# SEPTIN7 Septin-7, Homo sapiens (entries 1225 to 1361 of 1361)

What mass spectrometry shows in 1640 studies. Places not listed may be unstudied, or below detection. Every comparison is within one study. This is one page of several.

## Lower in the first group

primary human myotubes differentiated in culture from skeletal muscle myoblasts in serum-free medium; IGF1 supplementation vs none, day 3 of differentiation: 1.8× (n=4)
primary human myotubes differentiated in culture from skeletal muscle myoblasts in serum-free medium; IGF1 supplementation vs none, day 5 of differentiation: 1.6× (n=4)
primary human myotubes differentiated in culture from skeletal muscle myoblasts in serum-free medium; IGF1 supplementation vs none, day 7 of differentiation: 1.8× (n=4)
primary human myotubes differentiated in culture from skeletal muscle myoblasts in serum-free medium; IGF1 supplementation vs none, day 10 of differentiation: 2.4× (n=4)
pancreatic cells differentiated in vitro from human embryonic stem cell line HUES8; day 59 duct-like organoids vs day 13 pancreatic progenitors: 1.3× (n=3)
prostate tissue from men after radical prostatectomy; prostate cancer (all five grades pooled) vs benign prostatic hyperplasia: 1.6× (n=5)
human SH-SY5Y neuroblastoma cells infected with Trypanosoma cruzi; ST8Sia2 siRNA silencing vs transfection reagent alone, both infected with T. cruzi: 1.7× (n=3)
skin biopsies of human volunteers and psoriasis patients; psoriatic lesional skin vs healthy skin: 1.9× (n=5)
full-thickness skin biopsies from leg wounds of healthy older adults; 7 days after wounding vs 1 day after wounding: 1.5× (n=14)
human SW620 colorectal cancer cells; oxaliplatin vs untreated, both with OGT knockdown: 2.3× (n=3)
in vitro stimulated primary human T cells; chronic vs acute stimulation at day 6: 1.5× (n=3)
in vitro stimulated primary human T cells; chronic vs acute stimulation at day 8: 1.6× (n=3)
serum-free conditioned medium from PMA-differentiated human THP-1 macrophages; M1 polarisation (IFN-γ and LPS) vs unpolarised M0: 1.6× (n=3)

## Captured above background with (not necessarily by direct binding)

streptavidin pull-downs from human 16HBE bronchial epithelial cells; CAR-BirA BioID vs control construct: 160× (n=4)
anti-FLAG pull-downs from human 293 cells transfected with FLAG-AK2 vs anti-FLAG pull-downs from human 293 cells transfected with empty vector; FLAG-AK2 pull-down vs empty vector pull-down, both SDA crosslinked in cells: 2.1× (n=3)
PhastID proximity-labeling streptavidin pull-downs from human A549 cells; wild-type KRAS PhastID pull-down vs no-bait control: 61× (n=3)
PhastID proximity-labeling streptavidin pull-downs from human A549 cells; KRAS G12C PhastID pull-down vs no-bait control: 49× (n=3)
PhastID proximity-labeling streptavidin pull-downs from human A549 cells; KRAS G12D PhastID pull-down vs no-bait control: 44× (n=3)
PhastID proximity-labeling streptavidin pull-downs from human A549 cells; KRAS G12V PhastID pull-down vs no-bait control: 24× (n=3)
human cerebrospinal fluid peptides in the flow-through of mixed-mode anion exchange glycopeptide enrichment; nanoparticle set A enrichment vs no nanoparticles: 7.1× (n=2)
streptavidin pull-downs from human cells expressing MyrPalm-BirA*; biotin vs no biotin in MyrPalm-BirA* cells: quantified only in MyrPalm plus biotin (n=4)
streptavidin pull-downs from human cells expressing MyrPalm-BirA* vs streptavidin pull-downs from human cells expressing BirA*; MyrPalm-BirA* with biotin vs non-targeted BirA*: quantified only in MyrPalm plus biotin (n=3)
Sid-bait resin pull-downs from human cultured cells; Sid bait pull-down vs resin without bait, untreated cells: 3.8× (n=3)
extracellular vesicles from primary human dermal fibroblasts cultured in serum-free medium vs conditioned medium of primary human dermal fibroblasts cultured in serum-free medium; extracellular vesicles vs conditioned medium: 7.1× (n=3)
biotinylated DNA pull-downs from nuclear extracts of human glioblastoma stem cells; IQGAP3 promoter region 1 DNA pull-down vs control pull-down: 6.7× (n=2)
immunoprecipitates from DSP-crosslinked human HCT116 cells; anti-Protrudin immunoprecipitation vs no-antibody control: 6.6× (n=3)
immunoprecipitates from human HCT116 colon carcinoma cells; anti-p62 immunoprecipitation vs IgG control, tetrasomy 5 cells with bafilomycin A1: quantified only in 5/4 p62 BafA1 (n=4)
anti-IGF2BP3 or control IgG immunoprecipitates from human HCT116 cells; anti-IGF2BP3 pull-down vs control IgG, DMSO vehicle: 23× (n=3)
anti-IGF2BP3 or control IgG immunoprecipitates from human HCT116 cells; anti-IGF2BP3 pull-down vs control IgG, tunicamycin: 26× (n=3)
anti-IGF2BP3 or control IgG immunoprecipitates from human HCT116 cells; anti-IGF2BP3 pull-down with RNase wash vs control IgG, DMSO vehicle: 23× (n=3)
streptavidin pull-downs of biotinylated proteins from human HEK293 Flp-In T-REx cells carrying BirA*-FLAG-HDLBP; BirA*-FLAG-HDLBP induced (doxycycline) vs uninduced, both with biotin: quantified only in HDLBP BioID (n=2)
streptavidin pull-downs of biotinylated proteins from human HEK293 cells expressing BioID2 fusions; nsp1-BioID2 pull-down vs BioID2-HA control pull-down: 10× (n=2)
streptavidin pull-downs of biotinylated proteins from human HEK293 Flp-In T-REx cells expressing FLAG-TurboID constructs; RNPS1 RRM-TurboID vs NLS-TurboID control: quantified only in RNPS1 RRM (n=4)
streptavidin pull-downs of biotinylated proteins from human HEK293 cells; TurboID-CFTR WT pull-down vs non-transfected cells: quantified only in TurboID-CFTR WT (n=4)
Strep-Tactin pull-downs from human HEK293 cells with doxycycline-induced tagged protein expression; SLC12A6 pull-down vs GFP-SH control pull-down: 52× (n=2)
streptavidin pull-downs of APEX-ABCC4 proximity labeling in ABCC4-knockout HEK293 cells; APEX-ABCC4 vs knockout cells without APEX construct, DMSO-treated: quantified only in ABCC4 DMSO (n=2)
streptavidin pull-downs of probe-labelled HEK293 cell lysate; alkyne probe ABP816 pull-down vs DMSO: quantified only in Probe ABP816 (n=3)
streptavidin pull-downs of probe-labelled HEK293 cell lysate; alkyne probe ABP865 pull-down vs DMSO: quantified only in Probe ABP865 (n=3)
streptavidin pull-downs of miniTurbo proximity labelling in human Flp-In T-REx 293 cells; LYN-miniTurbo pull-down vs GFP-miniTurbo, both DMSO: 5.1× (n=3)
human 293T cells expressing APEX2 alone or APEX2-tagged ER exit site components; APEX2-SEC12 vs APEX2 alone, in TECPR2 mutant cells: 2.9× (n=4)
human 293T cells expressing APEX2 alone or APEX2-tagged ER exit site components; APEX2-SEC13 vs APEX2 alone, in TECPR2 mutant cells: 4× (n=4)
human 293T cells expressing APEX2 alone or APEX2-tagged ER exit site components; APEX2-SEC16A vs APEX2 alone, in TECPR2 mutant cells: 4.2× (n=4)
human 293T cells expressing APEX2 alone or APEX2-tagged ER exit site components; APEX2-SEC23A vs APEX2 alone, in TECPR2 mutant cells: 3.3× (n=4); this study has 3 more such comparisons
streptavidin pull-downs from human HEK293T cells; miniTurbo-CSNK1G1 (30 min biotin) vs miniTurbo-V5 alone (60 min biotin): 7.7× (n=3)
streptavidin pull-downs from human HEK293T cells; miniTurbo-CSNK1G2 (30 min biotin) vs miniTurbo-V5 alone (60 min biotin): 3.6× (n=3)
streptavidin pull-downs from human HEK293T cells; miniTurbo-CSNK1G3 (30 min biotin) vs miniTurbo-V5 alone (60 min biotin): 3.6× (n=3)
anti-EGFP pull-downs from human HEK293T cells; EGFP-SEPT6 with RID-CA pull-down vs empty vector control: 270× (n=3)
anti-EGFP pull-downs from human HEK293T cells; EGFP-SEPT6 with RID-WT pull-down vs empty vector control: 250× (n=3)
anti-EGFP pull-downs from human HEK293T cells; EGFP-SEPT6-4KR with RID-WT pull-down vs empty vector control: 240× (n=3)
anti-GFP pull-downs from human HEK293T cells transfected with GFP constructs; BBS4-GFP pull-down vs GFP alone: 2.4× (n=4)
anti-GFP pull-downs from human HEK293T cells transfected with GFP constructs; BBS6-GFP pull-down vs GFP alone: 3.3× (n=4)
GFP-Trap pull-downs from human hTERT-RPE1 cells stably expressing GFP-WDFY2 vs GFP-Trap pull-downs from human hTERT-RPE1 cells stably expressing GFP; GFP-WDFY2 pull-down vs GFP alone: quantified only in GFP-WDFY2 (n=3)
streptavidin pull-downs of biotinylated proteins from human Jurkat T cells; Kv1.3-TurboID fusion pull-down vs non-TurboID control pull-down: 2.6× (n=3)
human Group 3 medulloblastoma cells; NDP52 IP vs control IP, both irradiated: 3× (n=3)
anti-EVI1 immunoprecipitates from nuclear lysates of human MUTZ3 cells vs IgG control immunoprecipitates from nuclear lysates of human MUTZ3 cells; EVI1 IP vs IgG IP, in 4x PLASS control cells: quantified only in EVI1 IP PLASS (n=3)
streptavidin pull-downs from human NB4 promyelocytic leukemia cells differentiated with ATRA for 7 days; BirA-KINDLIN3 vs wild type, both without added biotin: 7.1× (n=3)
streptavidin pull-downs from a human pancreatic cell line (KP4, Suit-2 or h6c7) expressing BirA* constructs; BirA*-KRasG12V pull-down vs BirA* alone, cells on plastic dishes: 2.6× (n=3)
streptavidin pull-downs from patient-derived glioblastoma culture U3017MG; surface-biotinylated capture vs control capture, hypoxia: 6.3× (n=3)
streptavidin pull-downs from patient-derived glioblastoma culture U3017MG; endocytosed biotinylated capture vs control capture, hypoxia: 11× (n=3)
KMT2A-rearranged B-cell precursor acute lymphoblastic leukemia patient-derived xenograft cells isolated from spleens of NSG mice; surface biotinylation pull-down vs non-biotinylated control: quantified only in Biotinylated (n=11)
streptavidin pull-downs from human SH-SY5Y cells stably expressing myc-APEX2-CCNF; APEX2-CCNF biotinylation with biotin-phenol vs without biotin-phenol: 3× (n=3)
streptavidin pull-downs from human U87MG glioma cells; endocytosed biotinylated capture vs control capture, normoxia: 6.5× (n=3)

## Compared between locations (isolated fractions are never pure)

Homo sapiens; embryonal carcinoma cells vs foreskin fibroblasts: 2× lower (n=3)
Homo sapiens A549 cells; late vs early endosomes, infected without amphotericin B: 1.6× lower (n=3)
Homo sapiens; primary adipocytes vs stromal vascular fraction: 1.5× lower (n=7)
Homo sapiens ascites; EV-rich SEC fraction vs bulk protein SEC fraction: 7.8× higher (n=12)
extracellular vesicles isolated by density gradient from postmortem brain tissue of individuals with Alzheimer's disease; density fraction 7 (mitochondria-enriched EVs) vs fraction 4 (endo-lysosomal-enriched EVs): 1.7× lower (n=8)
extracellular vesicles isolated by density gradient from postmortem brain tissue of individuals with Alzheimer's disease; density fraction 8 vs fraction 1: 2.2× lower (n=5)
Homo sapiens; cancer-associated fibroblasts vs cancer cell lines: 2× higher (n=3)
cortical brain tissue of healthy adult humans; isolated cerebral vessels vs bulk cortical tissue: 4.1× lower (n=4)
Homo sapiens cultured cells; nucleus vs cytoplasm in mock-infected cells: 7× lower (n=4)
conditioned medium of human DiFi colorectal cancer cells grown in a 3D hollow-fiber bioreactor; heavy EVs vs small EVs: 8.3× lower (n=4)
conditioned medium of human DiFi colorectal cancer cells grown in a 3D hollow-fiber bioreactor; non-vesicular fraction vs small EVs: quantified only in Small EVs (n=4)
Homo sapiens; embryonic stem cells vs foreskin fibroblasts: 2.4× lower (n=3)
Homo sapiens; fibroblasts vs embryonic stem cells: 1.8× higher (n=3)
Homo sapiens; fibroblastic focus vs adjacent alveoli: 1.8× higher (n=6)
laser-capture microdissected formalin-fixed lung tissue from humans; fibroblastic foci vs IPF alveoli: 3.9× higher (n=12)
Homo sapiens; fibroblasts vs iPSCs: 1.9× higher (n=3)
Homo sapiens; foreskin fibroblasts vs H9 embryonic stem cells: 1.5× higher (n=3)
Homo sapiens; foreskin fibroblasts vs HS980 embryonic stem cells: 1.4× higher (n=3)
Homo sapiens foreskin fibroblasts; nuclear vs cytoplasmic fraction, mock-infected: 8.2× lower (n=3)
Homo sapiens HEK293 cells; plasma membrane vs whole cell lysate: 6× higher (n=3)
human HEK293T cells expressing cleavable epitope-tagged REEP5; microsomes vs cell lysate: 1.4× lower (n=3)
human HEK293T cells expressing cleavable epitope-tagged SEC61b; microsomes vs cell lysate: 1.4× lower (n=3)
Homo sapiens; hepatic stellate cells vs hepatocytes: 5.3× higher (n=3)
Homo sapiens; HepG2 cells vs PH5CH hepatocytes: 1.9× lower (n=3)
Homo sapiens; HT-29 cells vs iPSCs: 1.3× higher (n=3)
Homo sapiens; HUVECs vs iPSCs: 1.7× higher (n=3)
Homo sapiens iPSC-derived cortical neurons; neurites vs somata, wild-type ZNF804A: 1.6× higher (n=5)
extracellular vesicles from conditioned medium of human Jurkat cells; 100,000 g pellet vs 10,000 g pellet: 1.5× lower (n=3)
Homo sapiens; KURAMOCHI vs OVSAHO cells: 1.7× higher (n=6)
Homo sapiens; KURAMOCHI vs NIHOVCAR3 cells: 1.5× higher (n=6)
Homo sapiens; liver sinusoidal endothelial cells vs hepatocytes: 3× higher (n=3)
Homo sapiens; monocytes vs CD8+ T cells: 3× lower (n=4)
human neural stem cells; nucleus vs whole cell input: 2× lower (n=4)
human neural stem cells; nucleus vs cytosol: 2.4× lower (n=4)
Homo sapiens; hSYN1::dTomato+ neurons vs SOX2::EGFP+ progenitors at day 90: 1.4× lower (n=3)
Homo sapiens; PC3 vs 22RV1 cells, both vehicle controls in full medium: 4.3× higher (n=2)
Homo sapiens; skull vs pelvis: 1.7× higher (n=15)
Homo sapiens; tumor cell compartment vs stroma compartment, primary tumor: 2.3× lower (n=12)
human SW480 colorectal cancer cells; small extracellular vesicles vs cell lysate: 2.3× higher (n=3)
human SW480 colorectal cancer cells; large extracellular vesicles vs cell lysate: 3.4× higher (n=3)
human SW480 colorectal cancer cells; small membrane-bound remnants vs cell lysate: 4.9× higher (n=3)
human SW620 colorectal cancer cells; small extracellular vesicles vs cell lysate: 3.3× higher (n=3)
human SW620 colorectal cancer cells; large extracellular vesicles vs cell lysate: 5.4× higher (n=3)
human SW620 colorectal cancer cells; small membrane-bound remnants vs cell lysate: 2.9× higher (n=3)
Homo sapiens white matter; purified myelin vs white matter homogenate: 1.7× higher (n=2)

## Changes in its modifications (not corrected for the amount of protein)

S14 phosphorylation (Q16181): human cardiac myocytes (HCM) in culture; 10% serum (10 min) vs untreated: 16× higher (n=4)
S334 phosphorylation (Q16181): human foreskin fibroblast HFF-1 cells; monkeypox virus infection (24 h) vs mock: 2.3× higher (n=5)
S334 phosphorylation (Q16181): human PANC-1 pancreatic carcinoma cells; vvDD-IL2 vaccinia virus infection vs mock: 1.5× lower (n=4)
S334 phosphorylation (Q16181): differentiated human SGBS adipocytes at day 12; 2 µM rosiglitazone vs solvent control: 2.4× lower (n=4)
S334 phosphorylation (Q16181): human SW-480 colorectal adenocarcinoma cells; LB-100 (4 µM, 12 h) vs untreated: 2.1× higher (n=4)
S334 phosphorylation (Q16181): human SW837 colorectal cancer cells; MRTX1257 (72 h) vs DMSO: 1.5× lower (n=4)
S334 phosphorylation (Q16181): human T24 bladder cancer cells; hypoxia and glucose deprivation vs normoxia and glucose-replete: 1.8× lower (n=3)
S423 phosphorylation (Q16181): human liver cancer cells; PIM3 overexpression vs control: 2.2× higher (n=3)
S423 phosphorylation (Q16181): human OVCAR5 ovarian cancer cells; cisplatin for 24 h vs untreated, V5 control cells: 1.7× lower (n=4)
S423 phosphorylation (Q16181): human retinal pigment epithelial cells; USP7 inhibitor (4 h) vs untreated: 1.4× higher (n=2)
S423 phosphorylation (Q16181): human retinal pigment epithelial cells; okadaic acid vs untreated: 3.5× higher (n=3)
S424 phosphorylation (Q16181): differentiated human SGBS adipocytes at day 12; 2 µM rosiglitazone vs solvent control: 4.8× higher (n=4)
S424 phosphorylation (Q16181): differentiated human SGBS adipocytes at day 12 vs human SGBS preadipocytes; differentiated adipocytes (solvent) vs preadipocytes: 9.8× lower (n=4)
T228 phosphorylation (Q16181): differentiated human SGBS adipocytes at day 12 vs human SGBS preadipocytes; differentiated adipocytes (solvent) vs preadipocytes: 4.4× higher (n=4)
T426 phosphorylation (Q16181): human 59M ovarian cancer cells; CT45 siRNA vs control siRNA, carboplatin: 2× lower (n=4)
T426 phosphorylation (Q16181): human A549 cells; HBSS starvation (1 h) vs fed DMEM: 1.5× lower (n=6)
T426 phosphorylation (Q16181): human BL-2 Burkitt lymphoma cells; 30 min anti-IgM stimulation vs unstimulated, both with DMSO solvent: 1.3× lower (n=2)
T426 phosphorylation (Q16181): human D425 medulloblastoma cells; Prostetin (250 nM, 1 h) vs DMSO, both stimulated with bFGF: 1.9× lower (n=3)
T426 phosphorylation (Q16181): human H1975 lung adenocarcinoma cells; osimertinib-resistant AZR4 vs sensitive parental, both treated with 50 nM osimertinib for 1 h: 1.6× higher (n=3)
T426 phosphorylation (Q16181): human MCF7 breast cancer cells; tamoxifen-resistant (TAMR) vs parental, both serum-starved and unstimulated: 5.1× higher (n=3)
T426 phosphorylation (Q16181): human PANC-1 pancreatic carcinoma cells; vvDD-IL2 vaccinia virus infection vs mock: 1.7× higher (n=4)
T426 phosphorylation (Q16181): human RPE1 epithelial cells; DYRK1B-SFB overexpression (doxycycline, 36 h) vs DYRK1B control line: 3.4× higher (n=2)
T426 phosphorylation (Q16181): differentiated human SGBS adipocytes at day 12; 2 µM rosiglitazone vs solvent control: 4.9× higher (n=4)
T426 phosphorylation (Q16181): differentiated human SGBS adipocytes at day 12 vs human SGBS preadipocytes; differentiated adipocytes (solvent) vs preadipocytes: 10× lower (n=4)
T426 phosphorylation (Q16181): human SH-SY5Y neuroblastoma cells, serum-starved for 4 h; 1Ins analog (10 nM, 15 min) vs unstimulated: 1.6× lower (n=6)
T426 phosphorylation (Q16181): human skin-derived mast cells cultured from skin; SCF (8 min) vs untreated: 2.2× lower (n=3)
T426 phosphorylation (Q16181): human SW-480 colorectal adenocarcinoma cells; LB-100 (4 µM, 12 h) vs untreated: 4.8× higher (n=4)
T426 phosphorylation (Q16181): CMAS knockout THP-1 macrophages stimulated with LPS; soluble Siglec-9 glycopolypeptide vs vehicle, both with LPS for 5 min: 1.3× lower (n=3)
Y319 phosphotyrosine (Q16181): human TMD8 lymphoma cells expressing BTK; pirtobrutinib vs DMSO in wild-type BTK cells: 1.5× higher (n=2)
Y319 phosphotyrosine (Q16181): human TMD8 lymphoma cells expressing BTK; pirtobrutinib vs DMSO in BTK L528W cells: 1.5× higher (n=3)